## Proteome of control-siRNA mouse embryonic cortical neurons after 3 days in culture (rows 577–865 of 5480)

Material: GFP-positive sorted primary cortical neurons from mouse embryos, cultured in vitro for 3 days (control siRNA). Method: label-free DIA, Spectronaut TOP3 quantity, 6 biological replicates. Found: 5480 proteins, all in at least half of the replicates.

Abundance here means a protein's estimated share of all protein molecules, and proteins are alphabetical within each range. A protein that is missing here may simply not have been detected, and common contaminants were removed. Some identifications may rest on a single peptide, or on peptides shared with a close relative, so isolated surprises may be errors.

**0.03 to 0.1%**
* Add1 (Alpha-adducin)
* Adnp (Activity-dependent neuroprotector homeobox protein)
* Ap3m2 (AP-3 complex subunit mu-2)
* Atat1 (Alpha-tubulin N-acetyltransferase 1)
* Atp5pb (ATP synthase peripheral stalk subunit b, mitochondrial)
* Atp6v1e1 (V-type proton ATPase subunit E 1)
* Atxn2l (Ataxin-2-like protein)
* Bzw1 (eIF5-mimic protein 2)
* Capza1 (F-actin-capping protein subunit alpha-1)
* Capza2 (F-actin-capping protein subunit alpha-2)
* Cbr1 (Carbonyl reductase [NADPH] 1)
* Cdkn1b (Cyclin-dependent kinase inhibitor 1B)
* Cndp2 (Cytosolic non-specific dipeptidase)
* Cnpy2 (Protein canopy homolog 2)
* Copa (Coatomer subunit alpha)
* Coro1a (Coronin-1A)
* Coro1c (Coronin-1C)
* Csde1 (Cold shock domain-containing protein E1)
* Ddx21 (Nucleolar RNA helicase 2)
* Dek (Protein DEK)
* Dnaja2 (DnaJ homolog subfamily A member 2)
* Dynlrb1 (Dynein light chain roadblock-type 1)
* Eif2s1 (Eukaryotic translation initiation factor 2 subunit 1)
* Eif3a (Eukaryotic translation initiation factor 3 subunit A)
* Eif4g1 (Eukaryotic translation initiation factor 4 gamma 1)
* Eif5 (Eukaryotic translation initiation factor 5)
* Eif5a (Eukaryotic translation initiation factor 5A-1)
* Fh (Fumarate hydratase, mitochondrial)
* Foxg1 (Forkhead box protein G1)
* G3bp2 (Ras GTPase-activating protein-binding protein 2)
* Gnao1 (Guanine nucleotide-binding protein G(o) subunit alpha)
* Gpi (Glucose-6-phosphate isomerase)
* Gtf2i (General transcription factor II-I)
* H2ac21 (Histone H2A type 2-B)
* Hars1 (Histidine--tRNA ligase, cytoplasmic)
* Hcfc1 (Host cell factor 1)
* Hk1 (Hexokinase-1)
* Hsd17b4 (Peroxisomal multifunctional enzyme type 2)
* Hsph1 (Heat shock protein 105 kDa)
* Ivd (Isovaleryl-CoA dehydrogenase, mitochondrial)
* Kif5b (Kinesin-1 heavy chain)
* Klc1 (Kinesin light chain 1)
* Lrpprc (Leucine-rich PPR motif-containing protein, mitochondrial)
* Mthfd1 (C-1-tetrahydrofolate synthase, cytoplasmic)
* Napa (Alpha-soluble NSF attachment protein)
* Nars1 (Asparagine--tRNA ligase, cytoplasmic)
* Ndufb11 (NADH dehydrogenase [ubiquinone] 1 beta subcomplex subunit 11, mitochondrial)
* Nudt21 (Cleavage and polyadenylation specificity factor subunit 5)
* Oga (Protein O-GlcNAcase)
* Ogdh (2-oxoglutarate dehydrogenase complex component E1)
* Ola1 (Obg-like ATPase 1)
* Pdha1 (Pyruvate dehydrogenase E1 component subunit alpha, somatic form, mitochondrial)
* Pfdn2 (Prefoldin subunit 2)
* Ppp2r2a (Serine/threonine-protein phosphatase 2A 55 kDa regulatory subunit B alpha isoform)
* Pqbp1 (Polyglutamine-binding protein 1)
* Psmb5 (Proteasome subunit beta type-5)
* Psmd14 (26S proteasome non-ATPase regulatory subunit 14)
* Pygb (Glycogen phosphorylase, brain form)
* Rab2a (Ras-related protein Rab-2A)
* Rab7a (Ras-related protein Rab-7a)
* Rbm39 (RNA-binding protein 39)
* Rpl13 (Large ribosomal subunit protein eL13)
* Rpl21 (Large ribosomal subunit protein eL21)
* Rpl36a (Large ribosomal subunit protein eL42)
* Rplp1 (Large ribosomal subunit protein P1)
* Sae1 (SUMO-activating enzyme subunit 1)
* Scp2 (Sterol carrier protein 2)
* Sf3a3 (Splicing factor 3A subunit 3)
* Sf3b3 (Splicing factor 3B subunit 3)
* Smarcc2 (SWI/SNF complex subunit SMARCC2)
* Snrpb/Snrpn (Small nuclear ribonucleoprotein-associated protein B)
* Snw1 (SNW domain-containing protein 1)
* Srsf6 (Serine/arginine-rich splicing factor 6)
* Ssrp1 (FACT complex subunit SSRP1)
* Sucla2 (Succinate--CoA ligase [ADP-forming] subunit beta, mitochondrial)
* Tango2 (Transport and Golgi organization 2 homolog)
* Tars1 (Threonine--tRNA ligase 1, cytoplasmic)
* Tcea1 (Transcription elongation factor A protein 1)
* Tp53bp1 (TP53-binding protein 1)
* Txndc17 (Thioredoxin domain-containing protein 17)
* Txnl1 (Thioredoxin-like protein 1)
* Uba2 (SUMO-activating enzyme subunit 2)
* Ube2k (Ubiquitin-conjugating enzyme E2 K)
* Ube2m (NEDD8-conjugating enzyme Ubc12)
* Ube2r2 (Ubiquitin-conjugating enzyme E2 R2)
* Ubtf (Nucleolar transcription factor 1)
* Ubxn2b (UBX domain-containing protein 2B)
* Vps35 (Vacuolar protein sorting-associated protein 35)
* Vrk1 (Serine/threonine-protein kinase VRK1)
* Wbp11 (WW domain-binding protein 11)
* Znf326 (DBIRD complex subunit ZNF326)
* Zranb2 (Zinc finger Ran-binding domain-containing protein 2)

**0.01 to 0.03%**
* Acin1 (Apoptotic chromatin condensation inducer in the nucleus)
* Acp1 (Low molecular weight phosphotyrosine protein phosphatase)
* Add2 (Beta-adducin)
* Afdn (Afadin)
* Ahsa1 (Activator of 90 kDa heat shock protein ATPase homolog 1)
* Aimp1 (Aminoacyl tRNA synthase complex-interacting multifunctional protein 1)
* Aldh2 (Aldehyde dehydrogenase, mitochondrial)
* Anxa5 (Annexin A5)
* Ap2b1 (AP-2 complex subunit beta)
* Aprt (Adenine phosphoribosyltransferase)
* Arfrp1 (ADP-ribosylation factor-related protein 1)
* Arpc5 (Actin-related protein 2/3 complex subunit 5)
* Ass1 (Argininosuccinate synthase)
* Atic (Bifunctional purine biosynthesis protein ATIC)
* Atox1 (Copper transport protein ATOX1)
* Atp6v1a (V-type proton ATPase catalytic subunit A)
* Atxn10 (Ataxin-10)
* Bdh1 (D-beta-hydroxybutyrate dehydrogenase, mitochondrial)
* Btf3 (Transcription factor BTF3)
* Carhsp1 (Calcium-regulated heat stable protein 1)
* Cars1 (Cysteine--tRNA ligase, cytoplasmic)
* Ccar2 (Cell cycle and apoptosis regulator protein 2)
* Cdc5l (Cell division cycle 5-like protein)
* Cenpv (Centromere protein V)
* Cfap20 (Cilia- and flagella-associated protein 20)
* Cfdp1 (Craniofacial development protein 1)
* Cfl2 (Cofilin-2)
* Chmp4b (Charged multivesicular body protein 4b)
* Cirbp (Cold-inducible RNA-binding protein)
* Clic1 (Chloride intracellular channel protein 1)
* Clic4 (Chloride intracellular channel protein 4)
* Coa7 (Cytochrome c oxidase assembly factor 7)
* Coro1b (Coronin-1B)
* Cox6b1 (Cytochrome c oxidase subunit 6B1)
* Crkl (Crk-like protein)
* Ctsd (Cathepsin D)
* Cyb5a (Cytochrome b5)
* Cyp51a1 (Lanosterol 14-alpha demethylase)
* Ddost (Dolichyl-diphosphooligosaccharide--protein glycosyltransferase 48 kDa subunit)
* Ddx42 (ATP-dependent RNA helicase DDX42)
* Dlst (Dihydrolipoyllysine-residue succinyltransferase component of 2-oxoglutarate dehydrogenase complex, mitochondrial)
* Dnaja1 (DnaJ homolog subfamily A member 1)
* Dnajc9 (DnaJ homolog subfamily C member 9)
* Dync1li1 (Cytoplasmic dynein 1 light intermediate chain 1)
* Echs1 (Enoyl-CoA hydratase, mitochondrial)
* Edf1 (Endothelial differentiation-related factor 1)
* Eif2a (Eukaryotic translation initiation factor 2A)
* Eif3f (Eukaryotic translation initiation factor 3 subunit F)
* Eif3i (Eukaryotic translation initiation factor 3 subunit I)
* Eif4a2 (Eukaryotic initiation factor 4A-II)
* Eif4e (Eukaryotic translation initiation factor 4E)
* Eif4g2 (Eukaryotic translation initiation factor 4 gamma 2)
* Elavl4 (ELAV-like protein 4)
* Ergic1 (Endoplasmic reticulum-Golgi intermediate compartment protein 1)
* Esd (S-formylglutathione hydrolase)
* Etf1 (Eukaryotic peptide chain release factor subunit 1)
* Etfa (Electron transfer flavoprotein subunit alpha, mitochondrial)
* Etfb (Electron transfer flavoprotein subunit beta)
* Farsb (Phenylalanine--tRNA ligase beta subunit)
* Fau (Ubiquitin-like FUBI-ribosomal protein eS30 fusion protein)
* Fen1 (Flap endonuclease 1)
* G6pdx (Glucose-6-phosphate 1-dehydrogenase X)
* Get3 (ATPase GET3)
* Glo1 (Lactoylglutathione lyase)
* Glod4 (Glyoxalase domain-containing protein 4)
* Glud1 (Glutamate dehydrogenase 1, mitochondrial)
* Gmps (GMP synthase [glutamine-hydrolyzing])
* Gorasp2 (Golgi reassembly-stacking protein 2)
* Got1 (Aspartate aminotransferase, cytoplasmic)
* Gps1 (COP9 signalosome complex subunit 1)
* Gspt1 (Eukaryotic peptide chain release factor GTP-binding subunit ERF3A)
* Gstp1 (Glutathione S-transferase P 1)
* Gtf2f2 (General transcription factor IIF subunit 2)
* Hmgn5 (High mobility group nucleosome-binding domain-containing protein 5)
* Hnrnph1 (Heterogeneous nuclear ribonucleoprotein H)
* Htatsf1 (17S U2 SnRNP complex component HTATSF1)
* Hyou1 (Hypoxia up-regulated protein 1)
* Idi1 (Isopentenyl-diphosphate Delta-isomerase 1)
* Igf2bp1 (Insulin-like growth factor 2 mRNA-binding protein 1)
* Igf2bp3 (Insulin-like growth factor 2 mRNA-binding protein 3)
* Ina (Alpha-internexin)
* Ipo7 (Importin-7)
* Ist1 (IST1 homolog)
* Itpa (Inosine triphosphate pyrophosphatase)
* Itpr1 (Inositol 1,4,5-trisphosphate-gated calcium channel ITPR1)
* Jpt2 (Jupiter microtubule associated homolog 2)
* Kpna3 (Importin subunit alpha-4)
* Ktn1 (Kinectin)
* Lamp1 (Lysosome-associated membrane glycoprotein 1)
* Lbr (Delta(14)-sterol reductase LBR)
* Leo1 (RNA polymerase-associated protein LEO1)
* Lmna (Prelamin-A/C)
* Lmnb2 (Lamin-B2)
* Lrrc47 (Leucine-rich repeat-containing protein 47)
* Lsm2 (U6 snRNA-associated Sm-like protein LSm2)
* Luc7l2 (Putative RNA-binding protein Luc7-like 2)
* Luc7l3 (Luc7-like protein 3)
* Map7d1 (MAP7 domain-containing protein 1)
* Mapre2 (Microtubule-associated protein RP/EB family member 2)
* Mcm4 (DNA replication licensing factor MCM4)
* Mta2 (Metastasis-associated protein MTA2)
* Mtdh (Protein LYRIC)
* Myl12b (Myosin regulatory light chain 12B)
* Nav3 (Neuron navigator 3)
* Ndufb10 (NADH dehydrogenase [ubiquinone] 1 beta subcomplex subunit 10)
* Ndufb3 (NADH dehydrogenase [ubiquinone] 1 beta subcomplex subunit 3)
* Ndufc2 (NADH dehydrogenase [ubiquinone] 1 subunit C2)
* Ndufs1 (NADH-ubiquinone oxidoreductase 75 kDa subunit, mitochondrial)
* Nedd4l (E3 ubiquitin-protein ligase NEDD4-like)
* Nfix (Nuclear factor 1 X-type)
* Nipsnap1 (Protein NipSnap homolog 1)
* Nmt1 (Glycylpeptide N-tetradecanoyltransferase 1)
* Nop56 (Nucleolar protein 56)
* Npepps (Puromycin-sensitive aminopeptidase)
* Nudt5 (ADP-sugar pyrophosphatase)
* Ogt (UDP-N-acetylglucosamine--peptide N-acetylglucosaminyltransferase 110 kDa subunit)
* Pak1 (Serine/threonine-protein kinase PAK 1)
* Pgls (6-phosphogluconolactonase)
* Phf5a (PHD finger-like domain-containing protein 5A)
* Phpt1 (14 kDa phosphohistidine phosphatase)
* Poldip3 (Polymerase delta-interacting protein 3)
* Por (NADPH--cytochrome P450 reductase)
* Ppp1cb (Serine/threonine-protein phosphatase PP1-beta catalytic subunit)
* Prmt1 (Protein arginine N-methyltransferase 1)
* Prrc2c (Protein PRRC2C)
* Psma6 (Proteasome subunit alpha type-6)
* Psmb2 (Proteasome subunit beta type-2)
* Psmb4 (Proteasome subunit beta type-4)
* Psmd12 (26S proteasome non-ATPase regulatory subunit 12)
* Psmd13 (26S proteasome non-ATPase regulatory subunit 13)
* Psmd2 (26S proteasome non-ATPase regulatory subunit 2)
* Psmd5 (26S proteasome non-ATPase regulatory subunit 5)
* Psmd7 (26S proteasome non-ATPase regulatory subunit 7)
* Psmd8 (26S proteasome non-ATPase regulatory subunit 8)
* Psmd9 (26S proteasome non-ATPase regulatory subunit 9)
* Psph (Phosphoserine phosphatase)
* Ptbp1 (Polypyrimidine tract-binding protein 1)
* Rab5c (Ras-related protein Rab-5C)
* Rab6b (Ras-related protein Rab-6B)
* Rad21 (Double-strand-break repair protein rad21 homolog)
* Ranbp3 (Ran-binding protein 3)
* Rbm25 (RNA-binding protein 25)
* Rcn1 (Reticulocalbin-1)
* Rpl26 (Large ribosomal subunit protein uL24)
* Rpl30 (Large ribosomal subunit protein eL30)
* Rps10 (Small ribosomal subunit protein eS10)
* Rps24 (Small ribosomal subunit protein eS24)
* Rps27l (Small ribosomal subunit protein eS27-like)
* Rtcb (RNA-splicing ligase RtcB homolog)
* Rtn1 (Reticulon-1)
* Rtn3 (Reticulon-3)
* Ruvbl1 (RuvB-like 1)
* Sart3 (Spliceosome associated factor 3, U4/U6 recycling protein)
* Sephs1 (Selenide, water dikinase 1)
* Septin3 (Neuronal-specific septin-3)
* Septin9 (Septin-9)
* Sf1 (Splicing factor 1)
* Sf3b4 (Splicing factor 3B subunit 4)
* Sltm (SAFB-like transcription modulator)
* Smarca4 (SWI/SNF-related matrix-associated actin-dependent regulator of chromatin subfamily A member 4)
* Smarcb1 (SWI/SNF-related matrix-associated actin-dependent regulator of chromatin subfamily B member 1)
* Snrpf (Small nuclear ribonucleoprotein F)
* Snx3 (Sorting nexin-3)
* Son (Protein SON)
* Sptan1 (Spectrin alpha chain, non-erythrocytic 1)
* Sptbn1 (Spectrin beta chain, non-erythrocytic 1)
* Srsf5 (Serine/arginine-rich splicing factor 5)
* Srsf9 (Serine/arginine-rich splicing factor 9)
* Ssr1 (Translocon-associated protein subunit alpha)
* Strap (Serine-threonine kinase receptor-associated protein)
* Stx12 (Syntaxin-12)
* Stxbp1 (Syntaxin-binding protein 1)
* Sumo1 (Small ubiquitin-related modifier 1)
* Tanc2 (Protein TANC2)
* Tcerg1 (Transcription elongation regulator 1)
* Tcof1 (Treacle protein)
* Thop1 (Thimet oligopeptidase)
* Timm50 (Mitochondrial import inner membrane translocase subunit TIM50)
* Tma7 (Translation machinery-associated protein 7)
* Tomm70 (Mitochondrial import receptor subunit TOM70)
* Top2b (DNA topoisomerase 2-beta)
* Tpr (Nucleoprotein TPR)
* Trim2 (Tripartite motif-containing protein 2)
* Tubb6 (Tubulin beta-6 chain)
* Ubap2l (Ubiquitin-associated protein 2-like)
* Ube2l3 (Ubiquitin-conjugating enzyme E2 L3)
* Ubqln2 (Ubiquilin-2)
* Ubxn1 (UBX domain-containing protein 1)
* Uchl3 (Ubiquitin carboxyl-terminal hydrolase isozyme L3)
* Ufm1 (Ubiquitin-fold modifier 1)
* Upf1 (Regulator of nonsense transcripts 1)
* Uqcrb (Cytochrome b-c1 complex subunit 7)
* Usp14 (Ubiquitin carboxyl-terminal hydrolase 14)
* Vars1 (Valine--tRNA ligase)
* Vwa8 (von Willebrand factor A domain-containing protein 8)
* Ybx3 (Y-box-binding protein 3)
* Znf207 (BUB3-interacting and GLEBS motif-containing protein ZNF207)